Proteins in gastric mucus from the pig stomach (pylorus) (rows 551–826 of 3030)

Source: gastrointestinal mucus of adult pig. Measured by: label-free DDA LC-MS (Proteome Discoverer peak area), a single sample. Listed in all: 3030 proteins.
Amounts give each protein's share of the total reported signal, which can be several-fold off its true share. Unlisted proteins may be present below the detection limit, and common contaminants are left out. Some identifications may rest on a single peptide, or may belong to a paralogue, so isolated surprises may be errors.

551. TAGLN – Transgelin [A0A286ZT82]; 270 ppm
552. RPL13 – 60S ribosomal protein L13 [I3LSD3]; 270 ppm
553. PABPC1 – Polyadenylate-binding protein [F2Z557]; 270 ppm
554. CCT4 – T-complex protein 1 subunit delta [F1SQN1]; 260 ppm
555. SNRPD3 – Uncharacterized protein [A0A5G2QV25]; 260 ppm
556. COPB2 – Coatomer subunit beta' [F1SL54]; 260 ppm
557. PTBP1 – Polypyrimidine tract-binding protein 1 [A0A286ZKQ3]; 260 ppm
558. PTMA – Prothymosin alpha [A0A5G2RFE7]; 260 ppm
559. SYTL2 – Synaptotagmin like 2 [A0A287BLX4]; 260 ppm
560. LSS – Terpene cyclase/mutase family member [A0A287BG97]; 260 ppm
561. UBE2NL – Ubiquitin conjugating enzyme E2 N like (gene/pseudogene) [A0A5G2RGI4]; 260 ppm
562. RPL27 – Large ribosomal subunit protein eL27 [A1XQU5]; 260 ppm
563. G6PD – Glucose-6-phosphate dehydrogenase [A0A287BSL9]; 260 ppm
564. CSRP1 – Cysteine and glycine rich protein 1 [A0A5G2QQY5]; 260 ppm
565. PDHB – Uncharacterized protein [A0A5G2R718]; 260 ppm
566. CHP1 – Calcineurin like EF-hand protein 1 [F1SSV2]; 250 ppm
567. PGC – Gastricsin [F1RUW7]; 250 ppm
568. HDGF – Heparin binding growth factor [A0A5G2QHZ3]; 250 ppm
569. BLVRB – Biliverdin reductase B [I3LQH7]; 250 ppm
570. DDX39A – DExD-box helicase 39A [A0A287BN69]; 250 ppm
571. LIMA1 – LIM domain and actin-binding protein 1 [A0A287AGB6]; 250 ppm
572. GBP1 – GB1/RHD3-type G domain-containing protein [A0A287BSF6]; 250 ppm
573. MAOA – Amine oxidase [flavin-containing] A [A0A5G2QTH6]; 250 ppm
574. FABP2 – Fatty acid-binding protein, intestinal [Q45KW7]; 250 ppm
575. OLFM4 – Olfactomedin 4 [F1RJ68]; 240 ppm
576. SEC23A – Protein transport protein SEC23 [F1SHL3]; 240 ppm
577. ACOT7 – Acyl-CoA thioesterase 7 [A0A287A7V2]; 240 ppm
578. CCT5 – Chaperonin containing TCP1 subunit 5 [I3LR32]; 240 ppm
579. ANP32A – Acidic leucine-rich nuclear phosphoprotein 32 family member A [F1SIV3]; 240 ppm
580. EEF1E1 – Uncharacterized protein [A0A5G2RCS3]; 240 ppm
581. SPR – Sepiapterin reductase [A0A286ZKH3]; 240 ppm
582. RBP4 – Retinol-binding protein [F1SC80]; 240 ppm
583. DBNL – Drebrin like [A0A287ADG1]; 240 ppm
584. KNG1 – Kininogen 1 [A0A5G2Q763]; 240 ppm
585. KTN1 – Kinectin 1 [A0A287BSL5]; 240 ppm
586. EPRS – Bifunctional glutamate/proline--tRNA ligase [F1S9K5]; 240 ppm
587. REEP5 – Receptor expression-enhancing protein [F1RLG5]; 240 ppm
588. CAPZA1 – Uncharacterized protein [A0A5K1UD05]; 240 ppm
589. GATD3A – Glutamine amidotransferase class 1 domain containing 3 [I3LJ05]; 240 ppm
590. ORM1 – Alpha-1-acid glycoprotein [F1SN68]; 240 ppm
591. CAB39L – Calcium binding protein 39 like [A0A286ZRA7]; 240 ppm
592. A0A287A3T6 – Ig-like domain-containing protein; 240 ppm
593. RPL21 – Large ribosomal subunit protein eL21 [P49666]; 230 ppm
594. DNM2 – Dynamin 2 [F1S593]; 230 ppm
595. HSD17B4 – Hydroxysteroid 17-beta dehydrogenase 4 [I3LEF8]; 230 ppm
596. AP1M2 – AP-1 complex subunit mu-2 [I3LE99]; 230 ppm
597. GLRX3 – Glutaredoxin 3 [A0A480M761]; 230 ppm
598. NSF – N-ethylmaleimide sensitive factor, vesicle fusing ATPase [A0A5G2R0I8]; 230 ppm
599. DDOST – Dolichyl-diphosphooligosaccharide--protein glycosyltransferase 48 kDa subunit [A0A287AGM8]; 230 ppm
600. BBS10 – Bardet-Biedl syndrome 10 [F1SGD6]; 230 ppm
601. HSD17B10 – Hydroxysteroid 17-beta dehydrogenase 10 [K7GP28]; 230 ppm
602. SEC61A1 – SEC61 translocon alpha 1 subunit [I3LD13]; 230 ppm
603. OXCT1 – Succinyl-CoA:3-ketoacid coenzyme A transferase 1, mitochondrial [Q29551]; 230 ppm
604. PHGDH – D-3-phosphoglycerate dehydrogenase [A0A5G2RHU2]; 230 ppm
605. GZMA – Granzyme A [F1SLN5]; 230 ppm
606. SNRPD1 – Small nuclear ribonucleoprotein Sm D1 [F2Z5G9]; 230 ppm
607. HSD17B12 – Hydroxysteroid 17-beta dehydrogenase 12 [I3LE12]; 230 ppm
608. MUC1 – SEA domain-containing protein [F1RGR9]; 230 ppm
609. CAPZA2 – F-actin-capping protein subunit alpha-2 [A0A5G2RDZ7]; 230 ppm
610. UNC13D – Unc-13 homolog D [A0A287AM91]; 220 ppm
611. ARHGAP1 – Rho GTPase activating protein 1 [A0A5G2QDJ1]; 220 ppm
612. NDRG1 – N-myc downstream regulated 1 [A0A287BKE2]; 220 ppm
613. YBX1 – Y-box binding protein 1 [I3LFV4]; 220 ppm
614. OAT – Uncharacterized protein [F1SDP3]; 220 ppm
615. NIBAN2 – Niban apoptosis regulator 2 [A0A287BEJ3]; 220 ppm
616. B2M – Beta-2-microglobulin [A0A5G2QVI0]; 220 ppm
617. RPL27A – 60S ribosomal protein L27a [A0A287AWS4]; 220 ppm
618. EFHD2 – Uncharacterized protein [F1SUW3]; 220 ppm
619. CORO1B – Coronin [F1RUX1]; 220 ppm
620. HSDL1 – Hydroxysteroid dehydrogenase like 1 [A0A286ZT08]; 220 ppm
621. SLC44A4 – Choline transporter-like protein 4 [A0A2C9F351]; 220 ppm
622. VAPA – VAMP associated protein A [A0A287BBB5]; 220 ppm
623. A0A287ARG2 – UBIQUITIN_CONJUGAT_2 domain-containing protein; 220 ppm
624. SEC22B – SEC22 homolog B, vesicle trafficking protein (gene/pseudogene) [A0A287A4A5]; 220 ppm
625. ATP2A2 – Sarcoplasmic/endoplasmic reticulum calcium ATPase 2 [P11607]; 220 ppm
626. CCT8 – Chaperonin containing TCP1 subunit 8 [I3LCA2]; 220 ppm
627. MAPK3 – Mitogen-activated protein kinase 3 [A0A5G2QKL2]; 210 ppm
628. LAD1 – Uncharacterized protein [A0A287BSQ4]; 210 ppm
629. ASL – Uncharacterized protein [A0A287AEG5]; 210 ppm
630. PSMD3 – Proteasome 26S subunit, non-ATPase 3 [I3LL55]; 210 ppm
631. PGM3 – Phosphoacetylglucosamine mutase [A0A5G2QWV3]; 210 ppm
632. SORD – Sorbitol dehydrogenase [A0A287AT21]; 210 ppm
633. CCT6A – Uncharacterized protein [A0A5G2QHR6]; 210 ppm
634. APMAP – Adipocyte plasma membrane associated protein [A0A287A6K7]; 210 ppm
635. C1QBP – Complement C1q binding protein [A0A286ZUP1]; 210 ppm
636. ACOX1 – Acyl-coenzyme A oxidase [A0A287A7S9]; 210 ppm
637. PSMB10 – Proteasome subunit beta [A0A287BRV0]; 210 ppm
638. KHK – Ketohexokinase [I3LVE1]; 210 ppm
639. PFKP – 6-phosphofructokinase [F1RX49]; 210 ppm
640. ACAT2 – Acetyl-CoA acetyltransferase 2 [A0A287AHQ0]; 210 ppm
641. MTAP – S-methyl-5'-thioadenosine phosphorylase [F1SNK3]; 210 ppm
642. LOC100622246 – Carbonyl reductase (NADPH) [A0A287BL83]; 210 ppm
643. CHTOP – Chromatin target of PRMT1 [F1SFU9]; 200 ppm
644. AHCY – Adenosylhomocysteinase [Q710C4]; 200 ppm
645. SLC25A13 – Solute carrier family 25 member 13 [A0A286ZKD4]; 200 ppm
646. PLP2 – MARVEL domain-containing protein [F1RW43]; 200 ppm
647. RASEF – Uncharacterized protein [A0A5G2QYY7]; 200 ppm
648. LOC110260088 – Eukaryotic translation initiation factor 3 subunit C [A0A287AVR0]; 200 ppm
649. COMT – Catechol O-methyltransferase [F1RHN3]; 200 ppm
650. STARD10 – StAR related lipid transfer domain containing 10 [A0A287A5S1]; 200 ppm
651. CAB39 – Calcium-binding protein 39 [F1SMX5]; 200 ppm
652. TXN – Thioredoxin [P82460]; 200 ppm
653. PSMB4 – Proteasome subunit beta [A0A287B088]; 200 ppm
654. CAPN9 – Calpain 9 [A0A5G2QY66]; 200 ppm
655. PDLIM1 – Uncharacterized protein [F1SC51]; 200 ppm
656. TAX1BP3 – Tax1-binding protein 3 [F2Z516]; 200 ppm
657. ILF2 – Interleukin enhancer-binding factor 2 [K7GS49]; 200 ppm
658. CLTB – Clathrin light chain [A0A287BG47]; 200 ppm
659. CYC1 – Cytochrome c1 [A0A287AZF9]; 200 ppm
660. FAM162A – Family with sequence similarity 162 member A [A0A287AXF7]; 200 ppm
661. PTGR1 – Prostaglandin reductase 1 [A0A287A5G5]; 190 ppm
662. LMF2 – Lipase maturation factor [F1RXT9]; 190 ppm
663. ZBTB22 – Zinc finger and BTB domain containing 22 [A0A287A1Y1]; 190 ppm
664. PARK7 – DJ-1 protein [Q0R678]; 190 ppm
665. TSN – Translin [A0A287AYW6]; 190 ppm
666. FUNDC1 – FUN14 domain containing 1 [F1RWZ9]; 190 ppm
667. NDUFS8 – NADH:ubiquinone oxidoreductase core subunit S8 [A0A286ZUN9]; 190 ppm
668. PKP3 – Plakophilin 3 [A0A5G2QZ45]; 190 ppm
669. ARL8B – ADP ribosylation factor like GTPase 8B [A0A287B0I4]; 190 ppm
670. OAS2 – 2'-5'-oligoadenylate synthetase 2 [A0A5G2QPJ5]; 190 ppm
671. HAGH – Uncharacterized protein [A0A287AAI9]; 190 ppm
672. PAPSS2 – 3'-phosphoadenosine 5'-phosphosulfate synthase 2 [K7GRA6]; 190 ppm
673. RAB2A – RAB2A, member RAS oncogene family [A0A480X841]; 190 ppm
674. ALDH5A1 – Uncharacterized protein [A0A5G2QIN8]; 190 ppm
675. ATP2A1 – Calcium-transporting ATPase [A0A287APK5]; 190 ppm
676. S100A1 – Protein S100 [K7GQ50]; 190 ppm
677. FN1 – Fibronectin 1 [A0A286ZY95]; 190 ppm
678. SLC25A1 – Solute carrier family 25 member 1 [F1RK74]; 190 ppm
679. ARPC2 – Arp2/3 complex 34 kDa subunit [F1SS01]; 190 ppm
680. LOC110258364 – Cysteine-rich protein 1 [A0A5G2QZZ3]; 190 ppm
681. GALNT4 – Uncharacterized protein [A0A5G2R0V1]; 190 ppm
682. MAP4 – Microtubule-associated protein [A0A287B5L5]; 180 ppm
683. ANXA13 – Annexin [F1RRP6]; 180 ppm
684. CDC37 – Cell division cycle 37 [F6Q4F9]; 180 ppm
685. GALNT3 – Polypeptide N-acetylgalactosaminyltransferase [F1RPN0]; 180 ppm
686. CALU – Calumenin [A0A287A702]; 180 ppm
687. FMC1-LUC7L2 – FMC1-LUC7L2 readthrough [A0A287ARJ9]; 180 ppm
688. LUC7L – LUC7 like [A0A287BF81]; 180 ppm
689. UQCRFS1 – Cytochrome b-c1 complex subunit Rieske, mitochondrial [F1RNZ1]; 180 ppm
690. LUM – Lumican [F1SQ09]; 180 ppm
691. QARS – Glutamine--tRNA ligase [M3TYW5]; 180 ppm
692. ALDH6A1 – Aldehyde dehydrogenase 6 family member A1 [A0A5G2RA17]; 180 ppm
693. FKBP4 – Uncharacterized protein [A0A5G2QVN7]; 180 ppm
694. USP5 – Ubiquitin specific peptidase 5 [A0A5G2R3H5]; 180 ppm
695. TSTA3 – Tissue specific transplantation antigen P35B [A0A286ZUK6]; 180 ppm
696. COQ9 – Coenzyme Q9 [A0A5G2QS58]; 180 ppm
697. EHD1 – EH domain containing 1 [A0A5G2RHH2]; 180 ppm
698. ERLIN2 – ER lipid raft associated 2 [A0A287BPU3]; 180 ppm
699. TTC38 – Tetratricopeptide repeat domain 38 [A0A287AH70]; 180 ppm
700. ARPC3 – Actin-related protein 2/3 complex subunit 3 [A0A287ALZ4]; 180 ppm
701. RPL24 – Ribosomal protein L24 [A0A5G2QF82]; 180 ppm
702. ABCF1 – ATP-binding cassette sub-family F member 1 [K7GL02]; 180 ppm
703. ME2 – Malic enzyme 2 [A0A286ZNS2]; 180 ppm
704. RALA – RAS like proto-oncogene A [I3LAJ6]; 180 ppm
705. CASP6 – Caspase 6 [A0A5G2QXI3]; 180 ppm
706. HMGCL – 3-hydroxy-3-methylglutaryl-CoA lyase [I3LIL5]; 180 ppm
707. LTF – Lactotransferrin [A0A5G2QUQ4]; 180 ppm
708. RPS10 – Uncharacterized protein [A0A5G2QEC7]; 180 ppm
709. HNRNPUL2 – Uncharacterized protein [I3LUR1]; 180 ppm
710. MARCKSL1 – MARCKS like 1 [A0A287B4N8]; 180 ppm
711. ARPC5 – Actin-related protein 2/3 complex subunit 5 [B5APV0]; 180 ppm
712. SEPTIN2 – Septin 2 [F1SIP0]; 170 ppm
713. PAK1 – P21 (RAC1) activated kinase 1 [A0A5K1VSS6]; 170 ppm
714. SLC25A3 – Uncharacterized protein [F1SQT3]; 170 ppm
715. RHOA – Ras homolog family member A [I3LVS7]; 170 ppm
716. PPP2CA – Serine/threonine-protein phosphatase 2A catalytic subunit alpha isoform [P67776]; 170 ppm
717. ACAD9 – Acyl-CoA dehydrogenase family member 9 [I3LUR5]; 170 ppm
718. SNRNP70 – Small nuclear ribonucleoprotein U1 subunit 70 [A0A287AJ85]; 170 ppm
719. RIDA – 2-iminobutanoate/2-iminopropanoate deaminase [A0A286ZNH3]; 170 ppm
720. RAB8A – Uncharacterized protein [A0A287B2E5]; 170 ppm
721. ERH – Enhancer of rudimentary homolog [A0A5G2QSB8]; 170 ppm
722. MTHFD1 – Methylenetetrahydrofolate dehydrogenase, cyclohydrolase and formyltetrahydrofolate synthetase 1 [A0A5G2QGL1]; 170 ppm
723. NDUFV2 – Uncharacterized protein [F1SM98]; 170 ppm
724. TTLL12 – Tubulin tyrosine ligase like 12 [F1SJR7]; 170 ppm
725. OSTF1 – Osteoclast-stimulating factor 1 [Q8MJ49]; 170 ppm
726. PAK2 – Non-specific serine/threonine protein kinase [F1SQW0]; 170 ppm
727. RPS15A – Ribosomal protein S15a [A0A287A014]; 170 ppm
728. GMPR2 – GMP reductase [F1SGN8]; 170 ppm
729. PIR – Pirin [K7GKW6]; 170 ppm
730. HMGA1 – High mobility group AT-hook 1 [A0A286ZLG6]; 170 ppm
731. TRIP10 – Thyroid hormone receptor interactor 10 [F1SCM9]; 170 ppm
732. BPI – Bactericidal permeability increasing protein [A0A287BLV6]; 170 ppm
733. POF1B – POF1B actin binding protein [A0A286ZKX0]; 170 ppm
734. VDAC3 – Voltage-dependent anion-selective channel protein 3 [A0A5G2QH97]; 170 ppm
735. EIF3E – Eukaryotic translation initiation factor 3 subunit E [F1S1G0]; 170 ppm
736. RNPEP – Aminopeptidase B isoform a [A0A287AM26]; 170 ppm
737. HP1BP3 – Heterochromatin protein 1 binding protein 3 [A0A287BD17]; 170 ppm
738. ANXA6 – Annexin [F1S0V3]; 160 ppm
739. ACAA1 – 3-ketoacyl-CoA thiolase, peroxisomal isoform X1 [A0A480UJ69]; 160 ppm
740. NDUFB6 – NADH dehydrogenase [ubiquinone] 1 beta subcomplex subunit 6 [F6Q0K3]; 160 ppm
741. LOC100522130 – Fumarylacetoacetase-like C-terminal domain-containing protein [A0A5G2R332]; 160 ppm
742. NDUFB4 – NADH:ubiquinone oxidoreductase subunit B4 [A0A5G2QVR1]; 160 ppm
743. AKR1E2 – 1,5-anhydro-D-fructose reductase [P82125]; 160 ppm
744. NNT – NAD(P) transhydrogenase, mitochondrial isoform X1 [F1SMG3]; 160 ppm
745. CAST – Calpastatin [A0A288CFT7]; 160 ppm
746. FGA – Fibrinogen alpha chain [F1RX36]; 160 ppm
747. RPS6KA1 – Ribosomal protein S6 kinase [F1STS3]; 160 ppm
748. ACTR2 – Actin related protein 2 [A0A286ZXX3]; 160 ppm
749. CHCHD3 – Coiled-coil-helix-coiled-coil-helix domain containing 3 [A0A5G2RD05]; 160 ppm
750. EML2 – EMAP like 2 [A0A5G2QYF7]; 160 ppm
751. DYNC1I2 – WD_REPEATS_REGION domain-containing protein [F1S087]; 160 ppm
752. DHRS4 – Dehydrogenase/reductase SDR family member 4 [Q8WNV7]; 160 ppm
753. AIFM1 – Apoptosis inducing factor mitochondria associated 1 [A0A5G2R2C9]; 160 ppm
754. LOC110261008 – 17beta-estradiol 17-dehydrogenase [A0A287A4X5]; 160 ppm
755. SCFD1 – Sec1 family domain containing 1 [A0A5G2R8F9]; 160 ppm
756. SUGT1 – SGT1 homolog, MIS12 kinetochore complex assembly cochaperone [A0A286ZQC1]; 160 ppm
757. PSMD6 – Proteasome 26S subunit, non-ATPase 6 [F1SGF1]; 160 ppm
758. UBE2D3 – Ubiquitin-conjugating enzyme E2 D3 isoform 1 [F1S105]; 160 ppm
759. CAPNS1 – Calpain small subunit 1 [P04574]; 150 ppm
760. LOC100518097 – SH2 domain-containing protein [I3L7E2]; 150 ppm
761. STRBP – Spermatid perinuclear RNA binding protein [A0A5G2Q842]; 150 ppm
762. LDHD – Lactate dehydrogenase D [F1S451]; 150 ppm
763. PMM2 – Uncharacterized protein [A0A5G2QI20]; 150 ppm
764. RUVBL2 – RuvB like AAA ATPase 2 [A0A481C216]; 150 ppm
765. RUVBL1 – RuvB-like helicase [F1SPF6]; 150 ppm
766. BCAS1 – Breast carcinoma amplified sequence 1 [F6Q2T0]; 150 ppm
767. EPS8L2 – EPS8 like 2 [A0A286ZVR9]; 150 ppm
768. PYGM – Glycogen phosphorylase, muscle associated [A0A287B6I2]; 150 ppm
769. HNRNPR – Heterogeneous nuclear ribonucleoprotein R [M3V815]; 150 ppm
770. KHDRBS1 – KH RNA binding domain containing, signal transduction associated 1 [I3LP11]; 150 ppm
771. SARS – Serine--tRNA ligase, cytoplasmic isoform a [F1S5Z3]; 150 ppm
772. LETM1 – Leucine zipper and EF-hand containing transmembrane protein 1 [K7GSE0]; 150 ppm
773. VAT1 – Synaptic vesicle membrane protein VAT-1 homolog [I3L9V2]; 150 ppm
774. ITPR3 – Inositol 1,4,5-trisphosphate receptor type 3 [A0A287BL11]; 150 ppm
775. ND1 – NADH-ubiquinone oxidoreductase chain 1 [A0A0U1RS44]; 150 ppm
776. CAND1 – Cullin associated and neddylation dissociated 1 [A0A5G2RAC7]; 150 ppm
777. SDC1 – Syndecan 1 [A0A287B0S3]; 150 ppm
778. COX7A2 – Uncharacterized protein [A0A5G2QRT4]; 150 ppm
779. LOC100523310 – GB1/RHD3-type G domain-containing protein [F1S4E0]; 150 ppm
780. TLN1 – Talin 1 [A0A287AC34]; 150 ppm
781. PREP – Prolyl endopeptidase [P23687]; 150 ppm
782. CSNK2A1 – Uncharacterized protein [A0A5G2R5H4]; 150 ppm
783. RALB – RAS like proto-oncogene B [I3LV17]; 150 ppm
784. RAB13 – Uncharacterized protein [F1RFW5]; 150 ppm
785. JCHAIN – Joining chain of multimeric IgA and IgM [A0A5G2QR26]; 150 ppm
786. EIF3B – Eukaryotic translation initiation factor 3 subunit B [M3TYC1]; 150 ppm
787. TJP2 – Uncharacterized protein [F1SJE2]; 150 ppm
788. PTBP3 – Polypyrimidine tract binding protein 3 [A0A287BD22]; 150 ppm
789. PCCA – Propionyl-CoA carboxylase alpha chain, mitochondrial [A0A287BRL7]; 150 ppm
790. TGFBI – Transforming growth factor-beta-induced protein ig-h3 [A0A5G2QXN3]; 150 ppm
791. TNFRSF6 – FAS-associated death domain protein [Q56VC2]; 150 ppm
792. CPNE8 – Copine-8 [I3LB11]; 150 ppm
793. LONP1 – Uncharacterized protein [A0A5G2R1I5]; 150 ppm
794. MZB1 – Marginal zone B-and B1-cell-specific protein [F1RGG8]; 140 ppm
795. CGN – Uncharacterized protein [F1ST04]; 140 ppm
796. SEPTIN9 – Septin 9 [A0A5G2QMI6]; 140 ppm
797. RAB5C – Uncharacterized protein [A0A287BN36]; 140 ppm
798. PICALM – Phosphatidylinositol binding clathrin assembly protein [A0A286ZVR5]; 140 ppm
799. TOMM70 – Mitochondrial import receptor subunit TOM70 [A0A480UKD4]; 140 ppm
800. RAD23A – RAD23 homolog A, nucleotide excision repair protein [F1SD96]; 140 ppm
801. BCAP31 – B cell receptor associated protein 31 [F1S2A8]; 140 ppm
802. WDR61 – WD repeat domain 61 [F1RKU4]; 140 ppm
803. SGPL1 – Sphingosine-1-phosphate lyase 1 [A0A5G2RB20]; 140 ppm
804. SULT1B1 – Sulfotransferase [A0A287ADU1]; 140 ppm
805. HARS – Histidyl-tRNA synthetase [F1RGD9]; 140 ppm
806. NDUFB10 – NADH:ubiquinone oxidoreductase subunit B10 [I3LDC3]; 140 ppm
807. YARS – Tyrosine--tRNA ligase [I3L804]; 140 ppm
808. SOD1 – Superoxide dismutase [Cu-Zn] [P04178]; 140 ppm
809. RARS – Uncharacterized protein [A0A5G2RDY5]; 140 ppm
810. KLC4 – Kinesin light chain 4 [F1RRN1]; 140 ppm
811. LMO7 – LIM domain 7 [A0A286ZVE6]; 140 ppm
812. MICU2 – Mitochondrial calcium uptake 2 [I3LNC2]; 140 ppm
813. EPS8L3 – EPS8 like 3 [A0A5G2R468]; 140 ppm
814. BASP1 – Uncharacterized protein [A0A287ALA0]; 140 ppm
815. AIMP1 – Aminoacyl tRNA synthetase complex interacting multifunctional protein 1 [A0A5K1VI30]; 140 ppm
816. SAR1A – Small COPII coat GTPase SAR1A [Q52NJ3]; 140 ppm
817. MYBBP1A – MYB binding protein 1a [A0A287BBE4]; 140 ppm
818. GSDMB – Gasdermin B [A0A287BJU5]; 140 ppm
819. C2 – Uncharacterized protein [A0A5G2QWF5]; 140 ppm
820. SH3BGRL2 – SH3 domain binding glutamate rich protein like 2 [A0A5G2R9U8]; 140 ppm
821. IDI1 – Isopentenyl-diphosphate delta isomerase 1 [I3LDY2]; 140 ppm
822. ATP5PD – Uncharacterized protein [A0A287A2Y4]; 140 ppm
823. HKDC1 – Hexokinase domain containing 1 [A0A286ZQ27]; 140 ppm
824. VPS26A – VPS26, retromer complex component A [A0A5G2R334]; 140 ppm
825. NSDHL – NAD(P) dependent steroid dehydrogenase-like [F1S2D0]; 140 ppm
826. APEH – Acylamino-acid-releasing enzyme [P19205]; 140 ppm